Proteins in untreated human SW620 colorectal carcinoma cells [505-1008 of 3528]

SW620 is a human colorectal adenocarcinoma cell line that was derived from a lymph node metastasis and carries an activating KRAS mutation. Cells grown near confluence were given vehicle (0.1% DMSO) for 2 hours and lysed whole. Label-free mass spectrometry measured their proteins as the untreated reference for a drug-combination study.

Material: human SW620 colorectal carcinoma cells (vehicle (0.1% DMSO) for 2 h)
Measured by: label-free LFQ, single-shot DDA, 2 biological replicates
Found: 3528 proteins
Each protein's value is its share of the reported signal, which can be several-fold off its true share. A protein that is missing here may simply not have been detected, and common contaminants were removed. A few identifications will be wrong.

CARS2 [Q9HA77]: 0.038%; PFKP [Q01813]: 0.038%; GTF2I [P78347]: 0.038%; NOP58 [Q9Y2X3]: 0.038%; PPP2CA [P67775]: 0.038%; PPIF [P30405]: 0.038%; MYL1/MYL3 [P05976]: 0.038%; KIF5B [P33176]: 0.038%; CANX [P27824]: 0.038%; ANXA11 [P50995]: 0.037%; JPT1 [Q9UK76]: 0.037%; HMGB3 [O15347]: 0.037%; EIF3E [P60228]: 0.037%; RPL34 [P49207]: 0.037%; CHD4 [Q14839]: 0.037%; RAC1 [P63000]: 0.037%; OTUB1 [Q96FW1]: 0.036%; EIF3F [O00303]: 0.036%.
DYNLL2 [Q96FJ2]: 0.036%; UQCRC2 [P22695]: 0.036%; AKR1C3 [P42330]: 0.036%; EIF1AX [P47813]: 0.036%; YWHAH [Q04917]: 0.035%; NUTF2 [P61970]: 0.035%; ADK [P55263]: 0.035%; YWHAG [P61981]: 0.035%; TXNDC17 [Q9BRA2]: 0.035%; SNRNP70 [P08621]: 0.035%; RPL35A [P18077]: 0.035%; TRA2B [P62995]: 0.035%; S100A10 [P60903]: 0.035%; PUF60 [Q9UHX1]: 0.035%; RPS10/RPS10P5 [P46783]: 0.035%; FUBP3 [Q96I24]: 0.034%; GMDS [O60547]: 0.034%; PSMA3 [P25788]: 0.034%.
HADHB [P55084]: 0.034%; EIF3D [O15371]: 0.034%; PSMB2 [P49721]: 0.034%; RANGAP1 [P46060]: 0.034%; TUBB8 [Q3ZCM7]: 0.034%; CLUH [O75153]: 0.034%; RAB1B [Q9H0U4]: 0.034%; CAPNS1 [P04632]: 0.034%; MCCC2 [Q9HCC0]: 0.034%; ECHS1 [P30084]: 0.034%; CTPS1 [P17812]: 0.033%; NUDT21 [O43809]: 0.033%; EPB41 [P11171]: 0.033%; PSMA4 [P25789]: 0.033%; TNPO1 [Q92973]: 0.033%; ETF1 [P62495]: 0.033%; CPNE3 [O75131]: 0.033%; PAFAH1B1 [P43034]: 0.033%.
CIAPIN1 [Q6FI81]: 0.033%; ALDH7A1 [P49419]: 0.033%; CTSC [P53634]: 0.033%; API5 [Q9BZZ5]: 0.033%; GLRX3 [O76003]: 0.032%; QARS1 [P47897]: 0.032%; HMGA1 [P17096]: 0.032%; PSMC3 [P17980]: 0.032%; SDHA [P31040]: 0.032%; EIF4G2 [P78344]: 0.032%; CDV3 [Q9UKY7]: 0.032%; DLD [P09622]: 0.032%; ACIN1 [Q9UKV3]: 0.032%; ARPC2 [O15144]: 0.032%; PSMB5 [P28074]: 0.032%; USP14 [P54578]: 0.032%; HDLBP [Q00341]: 0.032%; UBE2I [P63279]: 0.032%.
RPL29 [P47914]: 0.031%; CORO1C [Q9ULV4]: 0.031%; CAPN1 [P07384]: 0.031%; SMC1A [Q14683]: 0.031%; LASP1 [Q14847]: 0.031%; SCP2 [P22307]: 0.031%; CSNK2A1/CSNK2A3 [P68400]: 0.031%; BTF3 [P20290]: 0.031%; PSMD12 [O00232]: 0.031%; SF1 [Q15637]: 0.031%; GLO1 [Q04760]: 0.031%; H1-5 [P16401]: 0.031%; PAFAH1B3 [Q15102]: 0.031%; DDX46 [Q7L014]: 0.031%; HYOU1 [Q9Y4L1]: 0.031%; ANXA7 [P20073]: 0.031%; NHERF1 [O14745]: 0.03%; PNP [P00491]: 0.03%.
CTSD [P07339]: 0.03%; DBN1 [Q16643]: 0.03%; ATXN2L [Q8WWM7]: 0.03%; UBA2 [Q9UBT2]: 0.03%; UBAP2L [Q14157]: 0.03%; COPG1 [Q9Y678]: 0.03%; GRPEL1 [Q9HAV7]: 0.03%; RPA1 [P27694]: 0.03%; EPCAM [P16422]: 0.03%; NOP56 [O00567]: 0.03%; NOP2 [P46087]: 0.029%; UCHL3 [P15374]: 0.029%; NAP1L4 [Q99733]: 0.029%; JUP [P14923]: 0.029%; PRDX5 [P30044]: 0.029%; RPL37A [P61513]: 0.029%; BANF1 [O75531]: 0.029%; SNRPC [P09234]: 0.029%.
GFPT1 [Q06210]: 0.029%; NOLC1 [Q14978]: 0.029%; PSAP [P07602]: 0.029%; HSP90AB2P [Q58FF8]: 0.029%; U2AF2 [P26368]: 0.029%; SF3A3 [Q12874]: 0.029%; SLC25A3 [Q00325]: 0.029%; EIF2A [Q9BY44]: 0.029%; ACAD9 [Q9H845]: 0.029%; CHCHD2/CHCHD2P9 [Q9Y6H1]: 0.029%; CORO1B [Q9BR76]: 0.028%; CNPY2 [Q9Y2B0]: 0.028%; EIF3M [Q7L2H7]: 0.028%; AP2B1 [P63010]: 0.028%; RBM8A [Q9Y5S9]: 0.028%; IDH1 [O75874]: 0.028%; LARS1 [Q9P2J5]: 0.028%; SAFB2 [Q14151]: 0.028%.
RPL38 [P63173]: 0.028%; PHGDH [O43175]: 0.028%; GSR [P00390]: 0.028%; RBM25 [P49756]: 0.028%; ARCN1 [P48444]: 0.028%; AIMP1 [Q12904]: 0.028%; FARSB [Q9NSD9]: 0.028%; PDLIM5 [Q96HC4]: 0.027%; ACO2 [Q99798]: 0.027%; PABPC4 [Q13310]: 0.027%; IDH2 [P48735]: 0.027%; ATP6V1A [P38606]: 0.027%; EIF2S2 [P20042]: 0.027%; BOLA2 [Q9H3K6]: 0.027%; USP7 [Q93009]: 0.027%; ITGB4 [P16144]: 0.027%; PCMT1 [P22061]: 0.027%; AHSA1 [O95433]: 0.027%.
PDIA6 [Q15084]: 0.027%; IARS2 [Q9NSE4]: 0.027%; DAZAP1 [Q96EP5]: 0.027%; PDHB [P11177]: 0.027%; RAB7A [P51149]: 0.027%; NUP93 [Q8N1F7]: 0.027%; TUBB2A [Q13885]: 0.027%; SFN [P31947]: 0.026%; PSMD7 [P51665]: 0.026%; HARS1 [P12081]: 0.026%; RAE1 [P78406]: 0.026%; PHF6 [Q8IWS0]: 0.026%; EIF3J [O75822]: 0.026%; DEK [P35659]: 0.026%; SERPINH1 [P50454]: 0.026%; PSMC1 [P62191]: 0.026%; HDAC2 [Q92769]: 0.026%; RAB11B/RAB11A [Q15907]: 0.026%.
ATP5PO [P48047]: 0.026%; EDC4 [Q6P2E9]: 0.026%; MARCKSL1 [P49006]: 0.026%; PYGL [P06737]: 0.026%; SEPTIN2 [Q15019]: 0.026%; PLIN3 [O60664]: 0.025%; TFAM [Q00059]: 0.025%; WARS1 [P23381]: 0.025%; SMC3 [Q9UQE7]: 0.025%; HNRNPH2 [P55795]: 0.025%; SNRNP40 [Q96DI7]: 0.025%; SMC2 [O95347]: 0.025%; RPS15 [P62841]: 0.025%; NUDT5 [Q9UKK9]: 0.025%; NARS1 [O43776]: 0.025%; SRSF9 [Q13242]: 0.025%; ARPC5 [O15511]: 0.025%; DPP3 [Q9NY33]: 0.025%.
ITPA [Q9BY32]: 0.025%; UBE2V2 [Q15819]: 0.025%; SSBP1 [Q04837]: 0.025%; RBM4 [Q9BWF3]: 0.025%; CAPZA2 [P47755]: 0.025%; RPL39P5/RPL39 [Q59GN2]: 0.024%; CKAP5 [Q14008]: 0.024%; SMS [P52788]: 0.024%; NAT10 [Q9H0A0]: 0.024%; TPP2 [P29144]: 0.024%; TCEA1 [P23193]: 0.024%; DDX42 [Q86XP3]: 0.024%; PGM1 [P36871]: 0.024%; VPS35 [Q96QK1]: 0.024%; SAE1 [Q9UBE0]: 0.024%; H2AZ2/H2AZ1 [Q71UI9]: 0.024%; ECH1 [Q13011]: 0.024%; UBE2L3/UBE2L5 [P68036]: 0.024%.
SMARCC1 [Q92922]: 0.024%; ARPC1B [O15143]: 0.024%; EPB41L2 [O43491]: 0.024%; BRIX1 [Q8TDN6]: 0.024%; MAP4 [P27816]: 0.024%; SUMO2/SUMO4 [P61956]: 0.024%; ACOT7 [O00154]: 0.023%; LIMA1 [Q9UHB6]: 0.023%; ATAD3A [Q9NVI7]: 0.023%; TTLL12 [Q14166]: 0.023%; SNRPA1 [P09661]: 0.023%; DKC1 [O60832]: 0.023%; PNPT1 [Q8TCS8]: 0.023%; ALDH9A1 [P49189]: 0.023%; HLA-A [P04439]: 0.022%; NUP155 [O75694]: 0.022%; RPL28 [P46779]: 0.022%; DDX18 [Q9NVP1]: 0.022%.
HK2 [P52789]: 0.022%; CNN2 [Q99439]: 0.022%; USO1 [O60763]: 0.022%; ADSL [P30566]: 0.022%; IDE [P14735]: 0.022%; PDHA1 [P08559]: 0.022%; TARDBP [Q13148]: 0.022%; ZNF207 [O43670]: 0.022%; MTHFD1L [Q6UB35]: 0.022%; PEPD [P12955]: 0.022%; PHF5A [Q7RTV0]: 0.022%; CBFB [Q13951]: 0.022%; PGAM5 [Q96HS1]: 0.022%; PSME3 [P61289]: 0.022%; COX5A [P20674]: 0.021%; DLST [P36957]: 0.021%; IGF2BP1 [Q9NZI8]: 0.021%; SKP1 [P63208]: 0.021%.
VASP [P50552]: 0.021%; MARS1 [P56192]: 0.021%; MRPL12 [P52815]: 0.021%; SEPTIN7 [Q16181]: 0.021%; UBE2K [P61086]: 0.021%; PRKAR2A [P13861]: 0.021%; PSME2 [Q9UL46]: 0.021%; U2SURP [O15042]: 0.021%; RBM39 [Q14498]: 0.021%; ANXA5 [P08758]: 0.021%; PRMT5 [O14744]: 0.021%; LRRFIP1 [Q32MZ4]: 0.021%; GSTO1 [P78417]: 0.021%; MAGOHB [Q96A72]: 0.021%; PES1 [O00541]: 0.021%; TPD52L2 [O43399]: 0.02%; JPT2 [Q9H910]: 0.02%; MTREX [P42285]: 0.02%.
LONP1 [P36776]: 0.02%; MAP2K1 [Q02750]: 0.02%; FDPS [P14324]: 0.02%; GLOD4 [Q9HC38]: 0.02%; ATP5F1C [P36542]: 0.02%; INF2 [Q27J81]: 0.02%; GNAI2 [P04899]: 0.02%; MTA2 [O94776]: 0.02%; ADAR [P55265]: 0.02%; MYOF [Q9NZM1]: 0.02%; OXCT1 [P55809]: 0.02%; CHCHD3 [Q9NX63]: 0.02%; EIF3G [O75821]: 0.02%; CALU [O43852]: 0.019%; ASNS [P08243]: 0.019%; DYNC1I2 [Q13409]: 0.019%; TXNL1 [O43396]: 0.019%; IRF2BP2 [Q7Z5L9]: 0.019%.
FAU [P62861]: 0.019%; HMGCS1 [Q01581]: 0.019%; NAA15 [Q9BXJ9]: 0.019%; ATP5PD [O75947]: 0.019%; CRYZ [Q08257]: 0.019%; APEH [P13798]: 0.019%; PSMD10 [O75832]: 0.019%; GRB2 [P62993]: 0.019%; SF3B5 [Q9BWJ5]: 0.019%; SEPTIN11 [Q9NVA2]: 0.019%; RPN1 [P04843]: 0.019%; S100A13 [Q99584]: 0.019%; HSPB1 [P04792]: 0.019%; DIS3 [Q9Y2L1]: 0.019%; ACTR1A [P61163]: 0.019%; CAT [P04040]: 0.019%; PSMB7 [Q99436]: 0.019%; CAST [P20810]: 0.019%.
TCERG1 [O14776]: 0.019%; EIF3K [Q9UBQ5]: 0.019%; VDAC3 [Q9Y277]: 0.019%; RPS23 [P62266]: 0.019%; ERP29 [P30040]: 0.018%; LAD1 [O00515]: 0.018%; PDAP1 [Q13442]: 0.018%; PABPN1 [Q86U42]: 0.018%; TES [Q9UGI8]: 0.018%; MRI1 [Q9BV20]: 0.018%; RRBP1 [Q9P2E9]: 0.018%; COX4I1 [P13073]: 0.018%; ARF4 [P18085]: 0.018%; MTCH2 [Q9Y6C9]: 0.018%; RBM12 [Q9NTZ6]: 0.018%; ZNF326 [Q5BKZ1]: 0.018%; TUBA4A [P68366]: 0.018%; RAB14 [P61106]: 0.018%.
CNBP [P62633]: 0.018%; STAU1 [O95793]: 0.018%; ITGA6 [P23229]: 0.018%; UBA6 [A0AVT1]: 0.018%; MRTO4 [Q9UKD2]: 0.018%; LGALS3BP [Q08380]: 0.018%; HSD17B4 [P51659]: 0.018%; SMC4 [Q9NTJ3]: 0.018%; PRPF6 [O94906]: 0.018%; MANF [P55145]: 0.018%; MYO1B [O43795]: 0.018%; ANP32E [Q9BTT0]: 0.018%; PKP3 [Q9Y446]: 0.018%; ATP5F1D [P30049]: 0.018%; GOT1 [P17174]: 0.018%; PSPC1 [Q8WXF1]: 0.018%; CDC42 [P60953]: 0.017%; CYB5B [O43169]: 0.017%.
PSMD14 [O00487]: 0.017%; OSBP [P22059]: 0.017%; CDC37 [Q16543]: 0.017%; ESD [P10768]: 0.017%; RTRAF [Q9Y224]: 0.017%; ELOC [Q15369]: 0.017%; TRIM25 [Q14258]: 0.017%; ATP2A2 [P16615]: 0.017%; EIF5 [P55010]: 0.017%; EIF1 [P41567]: 0.017%; SAFB [Q15424]: 0.017%; GRSF1 [Q12849]: 0.017%; FAM98B [Q52LJ0]: 0.017%; MSH2 [P43246]: 0.017%; PITPNB [P48739]: 0.017%; EML4 [Q9HC35]: 0.017%; PDCD6 [O75340]: 0.017%; THOP1 [P52888]: 0.017%.
DNAJC7 [Q99615]: 0.017%; NAMPT [P43490]: 0.017%; HCFC1 [P51610]: 0.017%; BAG6 [P46379]: 0.017%; SLC16A1 [P53985]: 0.017%; RAB6A [P20340]: 0.017%; MAPK1 [P28482]: 0.017%; MISP [Q8IVT2]: 0.017%; UGP2 [Q16851]: 0.017%; PMPCB [O75439]: 0.017%; EIF3H [O15372]: 0.017%; RPS29 [P62273]: 0.017%; DPYSL3 [Q14195]: 0.017%; DNM1L [O00429]: 0.017%; DNM2 [P50570]: 0.016%; ADI1 [Q9BV57]: 0.016%; STAT1 [P42224]: 0.016%; AGPS [O00116]: 0.016%.
DCTPP1 [Q9H773]: 0.016%; TJP2 [Q9UDY2]: 0.016%; TOMM34 [Q15785]: 0.016%; YBX3 [P16989]: 0.016%; TAF15 [Q92804]: 0.016%; PDCD5 [O14737]: 0.016%; RBP1 [P09455]: 0.016%; HAT1 [O14929]: 0.016%; PNN [Q9H307]: 0.016%; DIAPH1 [O60610]: 0.016%; RRP1B [Q14684]: 0.016%; DYNLL1 [P63167]: 0.016%; APRT [P07741]: 0.016%; GGCT [O75223]: 0.016%; RPL31 [P62899]: 0.016%; PGLS [O95336]: 0.016%; ACADM [P11310]: 0.016%; NCAPD2 [Q15021]: 0.016%.
EEA1 [Q15075]: 0.016%; STOML2 [Q9UJZ1]: 0.016%; ELAC2 [Q9BQ52]: 0.016%; TXLNA [P40222]: 0.016%; CAPN2 [P17655]: 0.016%; CCAR1 [Q8IX12]: 0.016%; CPSF6 [Q16630]: 0.016%; CNN3 [Q15417]: 0.016%; RPL36AL/RPL36A [Q969Q0]: 0.016%; LRRC59 [Q96AG4]: 0.016%; DNAJC8 [O75937]: 0.015%; SMAP [O00193]: 0.015%; AKR7A2 [O43488]: 0.015%; TOMM70 [O94826]: 0.015%; PRPS1 [P60891]: 0.015%; ADSS2 [P30520]: 0.015%; NUP98 [P52948]: 0.015%; LYAR [Q9NX58]: 0.015%.
DCTN1 [Q14203]: 0.015%; LRBA [P50851]: 0.015%; TIMM13 [Q9Y5L4]: 0.015%; FAM120A [Q9NZB2]: 0.015%; SMU1 [Q2TAY7]: 0.015%; NIPSNAP2 [O75323]: 0.015%; CSRP1 [P21291]: 0.015%; SHTN1 [A0MZ66]: 0.015%; ARPC4 [P59998]: 0.015%; PSMB4 [P28070]: 0.015%; ACTL6A [O96019]: 0.015%; IDH3A [P50213]: 0.015%; TRMT112 [Q9UI30]: 0.015%; MYG1 [Q9HB07]: 0.015%; WDR12 [Q9GZL7]: 0.015%; BZW2 [Q9Y6E2]: 0.015%; HMGN5 [P82970]: 0.015%; ACP1 [P24666]: 0.015%.
RPA2 [P15927]: 0.015%; ATP6V1B2 [P21281]: 0.015%; ACAT2 [Q9BWD1]: 0.015%; NANS [Q9NR45]: 0.015%; NAE1 [Q13564]: 0.015%; COPE [O14579]: 0.015%; PSMB6 [P28072]: 0.015%; SUMO1/SUMO1P1 [P63165]: 0.015%; SNRPA [P09012]: 0.015%; ATXN10 [Q9UBB4]: 0.015%; TBL1XR1 [Q9BZK7]: 0.015%; SRM [P19623]: 0.015%; HTATSF1 [O43719]: 0.015%; ARPC3 [O15145]: 0.015%; PACSIN2 [Q9UNF0]: 0.015%; PPP6R3 [Q5H9R7]: 0.015%; CELF1 [Q92879]: 0.015%; CBR1 [P16152]: 0.015%.
MTAP [Q13126]: 0.015%; ZFR [Q96KR1]: 0.015%; SEC13 [P55735]: 0.015%; AP1G1 [O43747]: 0.015%; TOP2A [P11388]: 0.015%; ERP44 [Q9BS26]: 0.015%; SMARCA5 [O60264]: 0.015%; RAP1B/RAP1BL [P61224]: 0.015%; DCTN2 [Q13561]: 0.015%; CNDP2 [Q96KP4]: 0.015%; COX6B1 [P14854]: 0.015%; HPDL [Q96IR7]: 0.015%; LRRC47 [Q8N1G4]: 0.014%; TJP1 [Q07157]: 0.014%; AIMP2 [Q13155]: 0.014%; PPAT [Q06203]: 0.014%; UCHL5 [Q9Y5K5]: 0.014%; DDX47 [Q9H0S4]: 0.014%.
MYBBP1A [Q9BQG0]: 0.014%; PSMA2 [P25787]: 0.014%; GLG1 [Q92896]: 0.014%; AIP [O00170]: 0.014%; CDC5L [Q99459]: 0.014%; DLAT [P10515]: 0.014%; CSTF2 [P33240]: 0.014%; NDUFAB1 [O14561]: 0.014%; WDR43 [Q15061]: 0.014%; PPID [Q08752]: 0.014%; DNAJB1 [P25685]: 0.014%; ACAA2 [P42765]: 0.014%; ATP1B3 [P54709]: 0.014%; CLNS1A [P54105]: 0.014%; SRP72 [O76094]: 0.014%; DDX23 [Q9BUQ8]: 0.014%; SART3 [Q15020]: 0.014%; PREP [P48147]: 0.014%.
MARCKS [P29966]: 0.014%; PAFAH1B2 [P68402]: 0.014%; ADH5 [P11766]: 0.014%; PSMD8 [P48556]: 0.014%; PHYHIPL [Q96FC7]: 0.014%; TOMM40 [O96008]: 0.014%; PFDN2 [Q9UHV9]: 0.014%; NSF [P46459]: 0.014%; UBR4 [Q5T4S7]: 0.014%; EBNA1BP2 [Q99848]: 0.014%; CDK6 [Q00534]: 0.014%; CSNK2B [P67870]: 0.014%; BAG2 [O95816]: 0.014%; LAMP1 [P11279]: 0.014%; SRP14 [P37108]: 0.014%; PGM2 [Q96G03]: 0.014%; PFKM [P08237]: 0.014%; SRP68 [Q9UHB9]: 0.014%.
PCNP [Q8WW12]: 0.014%; RPLP1 [P05386]: 0.014%; GCSH [P23434]: 0.014%; SRSF5 [Q13243]: 0.014%; FARSA [Q9Y285]: 0.014%; NUP205 [Q92621]: 0.013%; NFXL1 [Q6ZNB6]: 0.013%; GLS [O94925]: 0.013%; NCBP1 [Q09161]: 0.013%; ZYX [Q15942]: 0.013%; HK1 [P19367]: 0.013%; PFDN5 [Q99471]: 0.013%; SYAP1 [Q96A49]: 0.013%; NAA10 [P41227]: 0.013%; DYNLRB1/DYNLRB2 [Q9NP97]: 0.013%; PLS1 [Q14651]: 0.013%; GNL3 [Q9BVP2]: 0.013%; GRN [P28799]: 0.013%.